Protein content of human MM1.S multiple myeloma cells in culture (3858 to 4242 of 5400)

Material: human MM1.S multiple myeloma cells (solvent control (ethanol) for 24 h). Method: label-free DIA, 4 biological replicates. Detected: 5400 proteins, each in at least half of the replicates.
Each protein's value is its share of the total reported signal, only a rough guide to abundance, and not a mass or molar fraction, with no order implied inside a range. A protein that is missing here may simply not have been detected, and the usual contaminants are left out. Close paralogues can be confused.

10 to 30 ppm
* AASS
* ABCC1
* ACTR6
* ADAT3
* AGO2
* AKAP1
* AKNA
* AKT2
* ALCAM
* ANAPC16
* ANKRD10
* ANO10
* APBA3
* APP
* ARFGEF1
* ASMTL
* ATN1
* ATXN3
* AURKAIP1
* B4GALT1
* BLOC1S4
* BPHL
* C2orf49
* CACTIN
* CCDC102A
* CCDC71L
* CCZ1B/CCZ1
* CDC123
* CDKN1B
* CENPB
* CEP78
* CERT1
* CHAC2
* CHCHD4
* CHTF18
* CIP2A
* CIZ1
* CLCC1
* CMAS
* COG5
* COL11A1
* COX7A2L
* CRELD2
* CRTC2
* CSNK1E
* CTCF
* CUL4A
* CYP20A1
* DDX49
* DDX54
* DENND1B
* DHX37
* DMAC2
* DNTTIP1
* DSN1
* DTNBP1
* DVL2
* DYNLL2
* ECSIT
* EHMT1
* ELOA
* EP400
* ERCC6
* ERN1
* EXOC2
* FAM133B/FAM133A
* FAM32A
* FASTKD1
* FBXL8
* FBXO3
* FDFT1
* FERMT1
* FLYWCH1
* FN3KRP
* GCC1
* GCLC
* GFM2
* GLMN
* GNB4
* GNG7
* GPALPP1
* GPT2
* GPX4
* GSN
* GTF2E2
* GTF3C4
* HECTD3
* HIF1AN
* HLA-E
* HMGCL
* HSPB1
* ICAM1
* IFIT5
* IKBKE
* IL2RG
* IL4I1
* INTS5
* ITM2C
* KATNA1
* KCMF1
* KEAP1
* KHDC4
* KIAA0930
* KIAA2013
* KIF20B
* KIF23
* KIF3B
* KRAS
* KRI1
* KRIT1
* LRRFIP2
* LRSAM1
* MACO1
* MBD3
* MCL1
* MED21
* MED22
* MGME1
* Mgu
* MICAL3
* MIER1
* MLF2
* MMAB
* MMS19
* MPRIP
* MRM3
* MTARC2
* MTMR2
* NADSYN1
* NAT1
* NCAPD3
* NCF4
* NELFB
* NFX1
* NIBAN1
* NIPSNAP3A
* NKAP
* NKTR
* NOP9
* NPTN
* NSUN6
* NUCKS1
* NUDT19
* NUDT4
* NUF2
* NUSAP1
* OAS3
* OTUD4
* PAIP1
* PARN
* PARP10
* PARVB
* PDE4DIP
* PDPR
* PDZD8
* PFN2
* PHC2
* PHF23
* PHF8
* PI4KA
* PINX1
* PLA2G15
* POLA1
* POLD4
* POLR1E
* POLR1H
* POLR2H
* POLR3B
* POM121C/POM121
* PPCDC
* PPM1F
* PPP1R9B
* PPP2R5A
* PPP4R3B
* PRC1
* PRKCD
* PRP4K
* PRPF39
* PRR15
* PTP4A2/PTP4A1
* PURB
* PXK
* PYGO2
* RAB43
* RAB8B
* RABGAP1L
* RANBP10
* RAPH1
* RAVER2
* RBIS
* RBM19
* RBM45
* RBMXL1
* RCC1L
* RDH11
* RENBP
* REPS1
* REXO4
* RGS10
* RGS19
* RIOX2
* RMND5A
* RNASET2
* RRP36
* RSF1
* RUNX3
* RXRB
* SCAF1
* SCAF11
* SCNN1B
* SELENOO
* SERPINB1
* SERPINB8
* SETD1A
* SETDB1
* SETMAR
* SETX
* SGPL1
* SGSH
* SH2B2
* SIRT2
* SIRT5
* SIRT6
* SLAIN1
* SLC38A10
* SLC44A1
* SLFN5
* SMG8
* SNX20
* SPAG5
* SPEN
* SPRYD3
* SRCAP
* SRGAP2
* STAP1
* STK17B
* STK3
* STX16
* STX3
* STX8
* SUPT7L
* SUZ12
* TAB1
* TAF6L
* TBC1D5
* TBCEL
* TCEAL5/TCEAL6/TCEAL3
* TELO2
* TFE3
* THAP11
* TIMM8A
* TM9SF2
* TM9SF4
* TMCC3
* TMEM209
* TOE1
* TOR1A
* TRAPPC13
* TRIM11
* TRIM4
* TRIP11
* TRIP12
* TRRAP
* TSR3
* TTI1
* TXNDC15
* UBA52
* UBE2C
* UBE2H
* UBE2J1
* UBE2R2
* UBE2Z
* USP13
* USP48
* UTP23
* UTRN
* VPS33B
* VWA5A
* VWA8
* WASHC5
* WDR11
* WDR48
* WDR7
* WWC3
* YRDC
* YY1
* ZC2HC1A
* ZFAND6
* ZFPL1
* ZFYVE16
* ZMYM4
* ZNF616

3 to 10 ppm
* ACBD5
* APOBEC3C
* ARB2A
* ATP5MK
* ATP8A1
* ATXN2
* BCL7B
* C1orf50
* CAAP1
* CD38
* CDC27
* CHD1L
* CLIC5
* COG4
* DHRS11
* DHX29
* DNAJC21
* EEF2K
* EIF2B1
* EXOC8
* FASTKD2
* FNDC3B
* FYTTD1
* GGACT
* GMIP
* GTSE1
* GUF1
* HAUS5
* HDAC2
* HINT3
* IRAK1
* KDM5A
* KDM5C
* KIF14
* KIF21B
* KLF13
* LRRC20
* LRRC8A
* LZIC
* MAGEA1
* MCM3AP
* MED4
* MED6
* METTL3
* MRPL35
* MRTFB
* MTG1
* MYH11
* NBEAL2
* NCAPH2
* NDC1
* NDUFAF5
* NF2
* NFIL3
* NLN
* NMRK1
* NUDT16
* NUP42
* ORC3
* ORC4
* PEX16
* PIP4K2C
* PIP4P1
* RBM7
* RBMX2
* RNF214
* RPTOR
* RRAS/RRAS2
* RRP7A
* SH3BP5L
* SKA3
* SLC25A13
* SLC38A5
* SMAD1
* SMG7
* SUMO2
* TAF10
* TFAP4
* TGFBRAP1
* TMOD1
* TRAF3IP2
* TRIP4
* TRUB2
* TTC9C
* UBE2E2
* UBP1
* USP36
* VAMP7
* XRCC4
* ZC3H13
* ZNF106
* ZNF24
* ZNF346